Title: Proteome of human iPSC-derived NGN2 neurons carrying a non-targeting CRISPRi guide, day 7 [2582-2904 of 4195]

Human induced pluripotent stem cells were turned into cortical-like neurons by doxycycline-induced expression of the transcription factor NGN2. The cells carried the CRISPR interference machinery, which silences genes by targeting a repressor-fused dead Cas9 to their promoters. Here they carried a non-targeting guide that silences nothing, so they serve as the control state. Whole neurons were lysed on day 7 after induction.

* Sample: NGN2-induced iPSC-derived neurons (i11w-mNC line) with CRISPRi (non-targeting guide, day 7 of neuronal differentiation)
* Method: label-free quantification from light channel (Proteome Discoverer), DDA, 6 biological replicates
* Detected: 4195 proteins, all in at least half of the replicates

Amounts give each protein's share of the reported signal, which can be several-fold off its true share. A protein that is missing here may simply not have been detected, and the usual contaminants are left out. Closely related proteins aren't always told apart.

* KPNA6 Importin subunit alpha-7 [O60684]  18 ppm
* TRIR Telomerase RNA component interacting RNase [Q9BQ61]  18 ppm
* MRPS17 Small ribosomal subunit protein uS17m [Q9Y2R5]  18 ppm
* MGST1 Microsomal glutathione S-transferase 1 [P10620]  18 ppm
* MCU Calcium uniporter protein, mitochondrial [Q8NE86]  18 ppm
* ARL2 ADP-ribosylation factor-like protein 2 [P36404]  18 ppm
* PPIG Peptidyl-prolyl cis-trans isomerase G [Q13427]  18 ppm
* FKBP1A Peptidyl-prolyl cis-trans isomerase FKBP1A [P62942]  18 ppm
* VIPAS39 Spermatogenesis-defective protein 39 homolog [Q9H9C1]  18 ppm
* SUPV3L1 ATP-dependent RNA helicase SUPV3L1, mitochondrial [Q8IYB8]  18 ppm
* VPS33B Vacuolar protein sorting-associated protein 33B [Q9H267]  18 ppm
* PWP2 Periodic tryptophan protein 2 homolog [Q15269]  18 ppm
* MRPS27 Small ribosomal subunit protein mS27 [Q92552]  18 ppm
* SLC38A1 Sodium-coupled neutral amino acid symporter 1 [Q9H2H9]  18 ppm
* ZNF579 Zinc finger protein 579 [Q8NAF0]  18 ppm
* SYT2 Synaptotagmin-2 [Q8N9I0]  17 ppm
* MT-ND4 NADH-ubiquinone oxidoreductase chain 4 [P03905]  17 ppm
* CBARP Voltage-dependent calcium channel beta subunit-associated regulatory protein [Q8N350]  17 ppm
* BCL2L1 Bcl-2-like protein 1 [Q07817]  17 ppm
* PQBP1 Polyglutamine-binding protein 1 [O60828]  17 ppm
* CLGN Calmegin [O14967]  17 ppm
* SPATS2L SPATS2-like protein [Q9NUQ6]  17 ppm
* BROX BRO1 domain-containing protein BROX [Q5VW32]  17 ppm
* ACYP1 Acylphosphatase-1 [P07311]  17 ppm
* SNX27 Sorting nexin-27 [Q96L92]  17 ppm
* C11orf98 Uncharacterized protein C11orf98 [E9PRG8]  17 ppm
* POU2F1 POU domain, class 2, transcription factor 1 [P14859]  17 ppm
* CMIP C-Maf-inducing protein [Q8IY22]  17 ppm
* NME3 Nucleoside diphosphate kinase 3 [Q13232]  17 ppm
* ITSN1 Intersectin-1 [Q15811]  17 ppm
* ATL2 Atlastin-2 [Q8NHH9]  17 ppm
* SDAD1 Protein SDA1 homolog [Q9NVU7]  17 ppm
* CTIF CBP80/20-dependent translation initiation factor [O43310]  17 ppm
* TAOK1 Serine/threonine-protein kinase TAO1 [Q7L7X3]  17 ppm
* AUH Methylglutaconyl-CoA hydratase, mitochondrial [Q13825]  17 ppm
* SLC7A1 High affinity cationic amino acid transporter 1 [P30825]  17 ppm
* STK33 Serine/threonine-protein kinase 33 [Q9BYT3]  17 ppm
* THOC7 THO complex subunit 7 [Q6I9Y2]  17 ppm
* DYRK1A Dual specificity tyrosine-phosphorylation-regulated kinase 1A [Q13627]  17 ppm
* POP1 Ribonucleases P/MRP protein subunit POP1 [Q99575]  17 ppm
* NEDD8 Ubiquitin-like protein NEDD8 [Q15843]  17 ppm
* ARL6IP4 ADP-ribosylation factor-like protein 6-interacting protein 4 [Q66PJ3]  17 ppm
* MRPS33 Small ribosomal subunit protein mS33 [Q9Y291]  17 ppm
* FSD1L FSD1-like protein [Q9BXM9]  17 ppm
* KDM3B Lysine-specific demethylase 3B [Q7LBC6]  17 ppm
* MRPL9 Large ribosomal subunit protein bL9m [Q9BYD2]  17 ppm
* BRD1 Bromodomain-containing protein 1 [O95696]  17 ppm
* PRRC1 Protein PRRC1 [Q96M27]  17 ppm
* MRPL45 Large ribosomal subunit protein mL45 [Q9BRJ2]  17 ppm
* TOP2A DNA topoisomerase 2-alpha [P11388]  17 ppm
* TFCP2 Alpha-globin transcription factor CP2 [Q12800]  17 ppm
* HPF1 Histone PARylation factor 1 [Q9NWY4]  16 ppm
* WASHC4 WASH complex subunit 4 [Q2M389]  16 ppm
* GALE UDP-glucose 4-epimerase [Q14376]  16 ppm
* GATD1 Glutamine amidotransferase-like class 1 domain-containing protein 1 [Q8NB37]  16 ppm
* NIPBL Nipped-B-like protein [Q6KC79]  16 ppm
* MACROD1 ADP-ribose glycohydrolase MACROD1 [Q9BQ69]  16 ppm
* THOC1 THO complex subunit 1 [Q96FV9]  16 ppm
* CBLN1 Cerebellin-1 [P23435]  16 ppm
* JPT2 Jupiter microtubule associated homolog 2 [Q9H910]  16 ppm
* EGLN1 Egl nine homolog 1 [Q9GZT9]  16 ppm
* PURA Transcriptional activator protein Pur-alpha [Q00577]  16 ppm
* PDP1 [Pyruvate dehydrogenase [acetyl-transferring]]-phosphatase 1, mitochondrial [Q9P0J1]  16 ppm
* SIRT1 NAD-dependent protein deacetylase sirtuin-1 [Q96EB6]  16 ppm
* BMS1 Ribosome biogenesis protein BMS1 homolog [Q14692]  16 ppm
* NUDCD3 NudC domain-containing protein 3 [Q8IVD9]  16 ppm
* CHD2 Chromodomain-helicase-DNA-binding protein 2 [O14647]  16 ppm
* ATP6AP2 Renin receptor [O75787]  16 ppm
* EBF2 Transcription factor COE2 [Q9HAK2]  16 ppm
* PSEN1 Presenilin-1 [P49768]  16 ppm
* GPM6B Neuronal membrane glycoprotein M6-b [Q13491]  16 ppm
* VAT1L Synaptic vesicle membrane protein VAT-1 homolog-like [Q9HCJ6]  16 ppm
* MRPS16 Small ribosomal subunit protein bS16m [Q9Y3D3]  16 ppm
* STK38 Serine/threonine-protein kinase 38 [Q15208]  16 ppm
* SQLE Squalene monooxygenase [Q14534]  16 ppm
* ZIC2 Zinc finger protein ZIC 2 [O95409]  16 ppm
* CHID1 Chitinase domain-containing protein 1 [Q9BWS9]  16 ppm
* EMC8 ER membrane protein complex subunit 8 [O43402]  16 ppm
* GTPBP6 Putative GTP-binding protein 6 [O43824]  16 ppm
* HDAC1 Histone deacetylase 1 [Q13547]  16 ppm
* RALB Ras-related protein Ral-B [P11234]  16 ppm
* TIMM23 Mitochondrial import inner membrane translocase subunit Tim23 [O14925]  16 ppm
* RAB3C Ras-related protein Rab-3C [Q96E17]  16 ppm
* PPP2R1B Serine/threonine-protein phosphatase 2A 65 kDa regulatory subunit A beta isoform [P30154]  16 ppm
* KBTBD6 Kelch repeat and BTB domain-containing protein 6 [Q86V97]  16 ppm
* TLN2 Talin-2 [Q9Y4G6]  16 ppm
* MRPL27 Large ribosomal subunit protein bL27m [Q9P0M9]  16 ppm
* DMXL2 DmX-like protein 2 [Q8TDJ6]  16 ppm
* MRTO4 mRNA turnover protein 4 homolog [Q9UKD2]  16 ppm
* UPF2 Regulator of nonsense transcripts 2 [Q9HAU5]  16 ppm
* CNRIP1 CB1 cannabinoid receptor-interacting protein 1 [Q96F85]  16 ppm
* GALNT2 Polypeptide N-acetylgalactosaminyltransferase 2 [Q10471]  16 ppm
* ABCD3 ATP-binding cassette sub-family D member 3 [P28288]  16 ppm
* CNOT7 CCR4-NOT transcription complex subunit 7 [Q9UIV1]  16 ppm
* PAK1 Serine/threonine-protein kinase PAK 1 [Q13153]  15 ppm
* ELOA Elongin-A [Q14241]  15 ppm
* PLPPR3 Phospholipid phosphatase-related protein type 3 [Q6T4P5]  15 ppm
* DRG2 Developmentally-regulated GTP-binding protein 2 [P55039]  15 ppm
* MARCHF5 E3 ubiquitin-protein ligase MARCHF5 [Q9NX47]  15 ppm
* SEZ6L2 Seizure 6-like protein 2 [Q6UXD5]  15 ppm
* MRPS24 Small ribosomal subunit protein uS3m [Q96EL2]  15 ppm
* STAG2 Cohesin subunit SA-2 [Q8N3U4]  15 ppm
* MRPS26 Small ribosomal subunit protein mS26 [Q9BYN8]  15 ppm
* BCAS2 Pre-mRNA-splicing factor SPF27 [O75934]  15 ppm
* CTPS2 CTP synthase 2 [Q9NRF8]  15 ppm
* PRRC2B Protein PRRC2B [Q5JSZ5]  15 ppm
* ALG5 Dolichyl-phosphate beta-glucosyltransferase [Q9Y673]  15 ppm
* MBD1 Methyl-CpG-binding domain protein 1 [Q9UIS9]  15 ppm
* ONECUT3 One cut domain family member 3 [O60422]  15 ppm
* GMPPA Mannose-1-phosphate guanylyltransferase regulatory subunit alpha [Q96IJ6]  15 ppm
* MCCC2 Methylcrotonoyl-CoA carboxylase beta chain, mitochondrial [Q9HCC0]  15 ppm
* RHOC Rho-related GTP-binding protein RhoC [P08134]  15 ppm
* MRPL47 Large ribosomal subunit protein uL29m [Q9HD33]  15 ppm
* C11orf68 UPF0696 protein C11orf68 [Q9H3H3]  15 ppm
* PPP4C Serine/threonine-protein phosphatase 4 catalytic subunit [P60510]  15 ppm
* TRAPPC12 Trafficking protein particle complex subunit 12 [Q8WVT3]  15 ppm
* ADISSP Adipose-secreted signaling protein [Q9GZN8]  15 ppm
* CD151 CD151 antigen [P48509]  15 ppm
* GBF1 Golgi-specific brefeldin A-resistance guanine nucleotide exchange factor 1 [Q92538]  15 ppm
* CLPB Mitochondrial disaggregase [Q9H078]  15 ppm
* RAC3 Ras-related C3 botulinum toxin substrate 3 [P60763]  15 ppm
* NTMT1 N-terminal Xaa-Pro-Lys N-methyltransferase 1 [Q9BV86]  15 ppm
* SH3BGRL2 SH3 domain-binding glutamic acid-rich-like protein 2 [Q9UJC5]  15 ppm
* SRCIN1 SRC kinase signaling inhibitor 1 [Q9C0H9]  15 ppm
* PTK7 Inactive tyrosine-protein kinase 7 [Q13308]  15 ppm
* PDPR Pyruvate dehydrogenase phosphatase regulatory subunit, mitochondrial [Q8NCN5]  15 ppm
* MDGA1 MAM domain-containing glycosylphosphatidylinositol anchor protein 1 [Q8NFP4]  15 ppm
* HIKESHI Protein Hikeshi [Q53FT3]  15 ppm
* STRIP1 Striatin-interacting protein 1 [Q5VSL9]  15 ppm
* GLRX5 Glutaredoxin-related protein 5, mitochondrial [Q86SX6]  15 ppm
* NXT1 NTF2-related export protein 1 [Q9UKK6]  15 ppm
* MRPS28 Small ribosomal subunit protein bS1m [Q9Y2Q9]  15 ppm
* XRCC1 DNA repair protein XRCC1 [P18887]  15 ppm
* UBE2D1 Ubiquitin-conjugating enzyme E2 D1 [P51668]  14 ppm
* MT-ND5 NADH-ubiquinone oxidoreductase chain 5 [P03915]  14 ppm
* SEL1L Protein sel-1 homolog 1 [Q9UBV2]  14 ppm
* ACYP2 Acylphosphatase-2 [P14621]  14 ppm
* OSBPL11 Oxysterol-binding protein-related protein 11 [Q9BXB4]  14 ppm
* WDR7 WD repeat-containing protein 7 [Q9Y4E6]  14 ppm
* NIF3L1 NIF3-like protein 1 [Q9GZT8]  14 ppm
* RAB4B Ras-related protein Rab-4B [P61018]  14 ppm
* FAM3C Protein FAM3C [Q92520]  14 ppm
* MPZL1 Myelin protein zero-like protein 1 [O95297]  14 ppm
* TNC Tenascin [P24821]  14 ppm
* ELP1 Elongator complex protein 1 [O95163]  14 ppm
* GSPT2 Eukaryotic peptide chain release factor GTP-binding subunit ERF3B [Q8IYD1]  14 ppm
* RER1 Protein RER1 [O15258]  14 ppm
* WDR44 WD repeat-containing protein 44 [Q5JSH3]  14 ppm
* PDCD10 Programmed cell death protein 10 [Q9BUL8]  14 ppm
* USP19 Ubiquitin carboxyl-terminal hydrolase 19 [O94966]  14 ppm
* IQSEC1 IQ motif and SEC7 domain-containing protein 1 [Q6DN90]  14 ppm
* AMPD2 AMP deaminase 2 [Q01433]  14 ppm
* GRM2 Metabotropic glutamate receptor 2 [Q14416]  14 ppm
* NDUFA2 NADH dehydrogenase [ubiquinone] 1 alpha subcomplex subunit 2 [O43678]  14 ppm
* SLC25A29 Mitochondrial basic amino acids transporter [Q8N8R3]  14 ppm
* NOP16 Nucleolar protein 16 [Q9Y3C1]  14 ppm
* WDR37 WD repeat-containing protein 37 [Q9Y2I8]  14 ppm
* PTPN23 Tyrosine-protein phosphatase non-receptor type 23 [Q9H3S7]  14 ppm
* DNAJA3 DnaJ homolog subfamily A member 3, mitochondrial [Q96EY1]  14 ppm
* GCA Grancalcin [P28676]  14 ppm
* SLC39A7 Zinc transporter SLC39A7 [Q92504]  14 ppm
* ABI1 Abl interactor 1 [Q8IZP0]  14 ppm
* DIDO1 Death-inducer obliterator 1 [Q9BTC0]  14 ppm
* MEAF6 Chromatin modification-related protein MEAF6 [Q9HAF1]  14 ppm
* DIP2C Disco-interacting protein 2 homolog C [Q9Y2E4]  14 ppm
* ZNF428 Zinc finger protein 428 [Q96B54]  14 ppm
* THOC2 THO complex subunit 2 [Q8NI27]  14 ppm
* SLC25A20 Mitochondrial carnitine/acylcarnitine carrier protein [O43772]  14 ppm
* ZMIZ1 Zinc finger MIZ domain-containing protein 1 [Q9ULJ6]  14 ppm
* ANKRD28 Serine/threonine-protein phosphatase 6 regulatory ankyrin repeat subunit A [O15084]  14 ppm
* SH3BGRL Adapter SH3BGRL [O75368]  14 ppm
* APPL1 DCC-interacting protein 13-alpha [Q9UKG1]  14 ppm
* TBC1D13 TBC1 domain family member 13 [Q9NVG8]  14 ppm
* RBM4B RNA-binding protein 4B [Q9BQ04]  14 ppm
* PWP1 Periodic tryptophan protein 1 homolog [Q13610]  14 ppm
* GNE Bifunctional UDP-N-acetylglucosamine 2-epimerase/N-acetylmannosamine kinase [Q9Y223]  14 ppm
* NRXN1 Neurexin-1 [Q9ULB1]  14 ppm
* NEBL Nebulette [O76041]  14 ppm
* RTN4RL2 Reticulon-4 receptor-like 2 [Q86UN3]  14 ppm
* RAB3IL1 Guanine nucleotide exchange factor for Rab-3A [Q8TBN0]  14 ppm
* TBL1XR1 F-box-like/WD repeat-containing protein TBL1XR1 [Q9BZK7]  13 ppm
* UBR1 E3 ubiquitin-protein ligase UBR1 [Q8IWV7]  13 ppm
* UFL1 E3 UFM1-protein ligase 1 [O94874]  13 ppm
* YIPF5 Protein YIPF5 [Q969M3]  13 ppm
* MRPL30 Large ribosomal subunit protein uL30m [Q8TCC3]  13 ppm
* CCNY Cyclin-Y [Q8ND76]  13 ppm
* GATAD2A Transcriptional repressor p66-alpha [Q86YP4]  13 ppm
* VKORC1L1 Vitamin K epoxide reductase complex subunit 1-like protein 1 [Q8N0U8]  13 ppm
* KIF1B Kinesin-like protein KIF1B [O60333]  13 ppm
* ATP6V1G1 V-type proton ATPase subunit G 1 [O75348]  13 ppm
* CRNKL1 Crooked neck-like protein 1 [Q9BZJ0]  13 ppm
* DNMT1 DNA (cytosine-5)-methyltransferase 1 [P26358]  13 ppm
* RPS4Y1 Small ribosomal subunit protein eS4, Y isoform 1 [P22090]  13 ppm
* TTN Titin [Q8WZ42]  13 ppm
* VPS13A Intermembrane lipid transfer protein VPS13A [Q96RL7]  13 ppm
* VRK1 Serine/threonine-protein kinase VRK1 [Q99986]  13 ppm
* LEMD2 LEM domain-containing protein 2 [Q8NC56]  13 ppm
* TPPP3 Tubulin polymerization-promoting protein family member 3 [Q9BW30]  13 ppm
* EXOSC8 Exosome complex component RRP43 [Q96B26]  13 ppm
* ATXN2 Ataxin-2 [Q99700]  13 ppm
* ASAP1 Arf-GAP with SH3 domain, ANK repeat and PH domain-containing protein 1 [Q9ULH1]  13 ppm
* PLXNA3 Plexin-A3 [P51805]  13 ppm
* YIF1A Protein YIF1A [O95070]  13 ppm
* FN3KRP Ketosamine-3-kinase [Q9HA64]  13 ppm
* ADAM10 Disintegrin and metalloproteinase domain-containing protein 10 [O14672]  13 ppm
* NDUFV2 NADH dehydrogenase [ubiquinone] flavoprotein 2, mitochondrial [P19404]  13 ppm
* RAD21 Double-strand-break repair protein rad21 homolog [O60216]  13 ppm
* UPF3B Regulator of nonsense transcripts 3B [Q9BZI7]  13 ppm
* SREK1 Splicing regulatory glutamine/lysine-rich protein 1 [Q8WXA9]  13 ppm
* SMAD2 Mothers against decapentaplegic homolog 2 [Q15796]  13 ppm
* MRPL3 Large ribosomal subunit protein uL3m [P09001]  13 ppm
* MAPK8 Mitogen-activated protein kinase 8 [P45983]  13 ppm
* TERF2 Telomeric repeat-binding factor 2 [Q15554]  13 ppm
* ZC3H14 Zinc finger CCCH domain-containing protein 14 [Q6PJT7]  13 ppm
* DCP1A mRNA-decapping enzyme 1A [Q9NPI6]  13 ppm
* GSTM3 Glutathione S-transferase Mu 3 [P21266]  13 ppm
* SFXN3 Sideroflexin-3 [Q9BWM7]  13 ppm
* RNF40 E3 ubiquitin-protein ligase BRE1B [O75150]  13 ppm
* CD59 CD59 glycoprotein [P13987]  13 ppm
* RAB30 Ras-related protein Rab-30 [Q15771]  13 ppm
* AP3B1 AP-3 complex subunit beta-1 [O00203]  13 ppm
* SCRIB Protein scribble homolog [Q14160]  13 ppm
* TMED5 Transmembrane emp24 domain-containing protein 5 [Q9Y3A6]  13 ppm
* SYNE2 Nesprin-2 [Q8WXH0]  13 ppm
* NOP9 Nucleolar protein 9 [Q86U38]  13 ppm
* UCHL3 Ubiquitin carboxyl-terminal hydrolase isozyme L3 [P15374]  13 ppm
* UBE2H Ubiquitin-conjugating enzyme E2 H [P62256]  13 ppm
* PALS2 Protein PALS2 [Q9NZW5]  13 ppm
* NCBP3 Nuclear cap-binding protein subunit 3 [Q53F19]  13 ppm
* ANK1 Ankyrin-1 [P16157]  13 ppm
* CSRP2 Cysteine and glycine-rich protein 2 [Q16527]  13 ppm
* EPB41L5 Band 4.1-like protein 5 [Q9HCM4]  13 ppm
* CDK9 Cyclin-dependent kinase 9 [P50750]  13 ppm
* YIF1B Protein YIF1B [Q5BJH7]  13 ppm
* SLC35F6 Solute carrier family 35 member F6 [Q8N357]  13 ppm
* POLR2L DNA-directed RNA polymerases I, II, and III subunit RPABC5 [P62875]  12 ppm
* SIRT2 NAD-dependent protein deacetylase sirtuin-2 [Q8IXJ6]  12 ppm
* TBL2 Transducin beta-like protein 2 [Q9Y4P3]  12 ppm
* CSNK1D Casein kinase I isoform delta [P48730]  12 ppm
* DCPS m7GpppX diphosphatase [Q96C86]  12 ppm
* VPS45 Vacuolar protein sorting-associated protein 45 [Q9NRW7]  12 ppm
* EPB41L1 Band 4.1-like protein 1 [Q9H4G0]  12 ppm
* WDR13 WD repeat-containing protein 13 [Q9H1Z4]  12 ppm
* PACS2 Phosphofurin acidic cluster sorting protein 2 [Q86VP3]  12 ppm
* CDO1 Cysteine dioxygenase type 1 [Q16878]  12 ppm
* ZCCHC3 Zinc finger CCHC domain-containing protein 3 [Q9NUD5]  12 ppm
* ZYX Zyxin [Q15942]  12 ppm
* WASH2P WAS protein family homolog 2 [Q6VEQ5]  12 ppm
* MAPK3 Mitogen-activated protein kinase 3 [P27361]  12 ppm
* DNAJC5 DnaJ homolog subfamily C member 5 [Q9H3Z4]  12 ppm
* AARS2 Alanine--tRNA ligase, mitochondrial [Q5JTZ9]  12 ppm
* LAMTOR2 Ragulator complex protein LAMTOR2 [Q9Y2Q5]  12 ppm
* ISOC2 Isochorismatase domain-containing protein 2 [Q96AB3]  12 ppm
* TSNAX Translin-associated protein X [Q99598]  12 ppm
* PXN Paxillin [P49023]  12 ppm
* PTBP3 Polypyrimidine tract-binding protein 3 [O95758]  12 ppm
* RBM15 RNA-binding protein 15 [Q96T37]  12 ppm
* ZNF629 Zinc finger protein 629 [Q9UEG4]  12 ppm
* SPATS2 Spermatogenesis-associated serine-rich protein 2 [Q86XZ4]  12 ppm
* BCKDHB 2-oxoisovalerate dehydrogenase subunit beta, mitochondrial [P21953]  12 ppm
* PSMD9 26S proteasome non-ATPase regulatory subunit 9 [O00233]  12 ppm
* RPTOR Regulatory-associated protein of mTOR [Q8N122]  12 ppm
* BPNT2 Golgi-resident adenosine 3',5'-bisphosphate 3'-phosphatase [Q9NX62]  12 ppm
* ARMC6 Armadillo repeat-containing protein 6 [Q6NXE6]  12 ppm
* CRYZL1 Quinone oxidoreductase-like protein 1 [O95825]  12 ppm
* TTC28 Tetratricopeptide repeat protein 28 [Q96AY4]  12 ppm
* PLXNA2 Plexin-A2 [O75051]  12 ppm
* SDC2 Syndecan-2 [P34741]  12 ppm
* NLE1 Notchless protein homolog 1 [Q9NVX2]  12 ppm
* 9999900422 Thermo 6Pro-2, Thioredoxin, Sequence is 100% identical to Human Thioredoxin (Q99757)  12 ppm
* PML Protein PML [P29590]  12 ppm
* FHIP2A FHF complex subunit HOOK interacting protein 2A [Q5W0V3]  12 ppm
* PAK4 Serine/threonine-protein kinase PAK 4 [O96013]  12 ppm
* CHMP1A Charged multivesicular body protein 1a [Q9HD42]  12 ppm, seen in 5 of 6
* XKR7 XK-related protein 7 [Q5GH72]  12 ppm
* LGALS3BP Galectin-3-binding protein [Q08380]  12 ppm
* FLVCR1 Choline/ethanolamine transporter FLVCR1 [Q9Y5Y0]  12 ppm
* CAMKK2 Calcium/calmodulin-dependent protein kinase kinase 2 [Q96RR4]  12 ppm
* SCPEP1 Retinoid-inducible serine carboxypeptidase [Q9HB40]  12 ppm
* GEMIN4 Gem-associated protein 4 [P57678]  12 ppm
* MAU2 MAU2 chromatid cohesion factor homolog [Q9Y6X3]  12 ppm
* ZNF112 Zinc finger protein 112 [Q9UJU3]  12 ppm
* EMC4 ER membrane protein complex subunit 4 [Q5J8M3]  12 ppm
* C11orf54 Ester hydrolase C11orf54 [Q9H0W9]  12 ppm
* ATXN3 Ataxin-3 [P54252]  12 ppm
* RNF7 RING-box protein 2 [Q9UBF6]  12 ppm
* JAM3 Junctional adhesion molecule C [Q9BX67]  12 ppm
* TMX2 Thioredoxin-related transmembrane protein 2 [Q9Y320]  12 ppm
* BLVRB Flavin reductase (NADPH) [P30043]  12 ppm
* MRPL17 Large ribosomal subunit protein bL17m [Q9NRX2]  12 ppm
* PLEKHA5 Pleckstrin homology domain-containing family A member 5 [Q9HAU0]  12 ppm
* BRD4 Bromodomain-containing protein 4 [O60885]  12 ppm
* UROD Uroporphyrinogen decarboxylase [P06132]  12 ppm
* CHLSN Protein cholesin [Q9BRJ6]  12 ppm
* SCAMP1 Secretory carrier-associated membrane protein 1 [O15126]  12 ppm
* ERGIC3 Endoplasmic reticulum-Golgi intermediate compartment protein 3 [Q9Y282]  12 ppm
* MAK16 Protein MAK16 homolog [Q9BXY0]  12 ppm
* C2CD5 C2 domain-containing protein 5 [Q86YS7]  12 ppm
* KAT7 Histone acetyltransferase KAT7 [O95251]  12 ppm
* SPOCK2 Testican-2 [Q92563]  12 ppm
* MRPL19 Large ribosomal subunit protein bL19m [P49406]  12 ppm
* OTUD6B Deubiquitinase OTUD6B [Q8N6M0]  12 ppm
* TMEM209 Transmembrane protein 209 [Q96SK2]  12 ppm
* REPIN1 DNA-binding protein REPIN1 [Q9BWE0]  12 ppm
* NRAS GTPase NRas [P01111]  12 ppm
* TLN1 Talin-1 [Q9Y490]  12 ppm
* RAB13 Ras-related protein Rab-13 [P51153]  12 ppm
* CLTA Clathrin light chain A [P09496]  12 ppm
* ACTR1B Beta-centractin [P42025]  12 ppm
* DHX57 Putative ATP-dependent RNA helicase DHX57 [Q6P158]  12 ppm
* FAF1 FAS-associated factor 1 [Q9UNN5]  11 ppm
* TBC1D10B TBC1 domain family member 10B [Q4KMP7]  11 ppm
* TTC9C Tetratricopeptide repeat protein 9C [Q8N5M4]  11 ppm
* INPP4A Inositol polyphosphate-4-phosphatase type I A [Q96PE3]  11 ppm
* RAB22A Ras-related protein Rab-22A [Q9UL26]  11 ppm
* CYBC1 Cytochrome b-245 chaperone 1 [Q9BQA9]  11 ppm
* DHX29 ATP-dependent RNA helicase DHX29 [Q7Z478]  11 ppm
* MRPS9 Small ribosomal subunit protein uS9m [P82933]  11 ppm
* KDELR1 ER lumen protein-retaining receptor 1 [P24390]  11 ppm
* ABCA3 Phospholipid-transporting ATPase ABCA3 [Q99758]  11 ppm
* ATE1 Arginyl-tRNA--protein transferase 1 [O95260]  11 ppm
* BRSK1 Serine/threonine-protein kinase BRSK1 [Q8TDC3]  11 ppm
* LRSAM1 E3 ubiquitin-protein ligase LRSAM1 [Q6UWE0]  11 ppm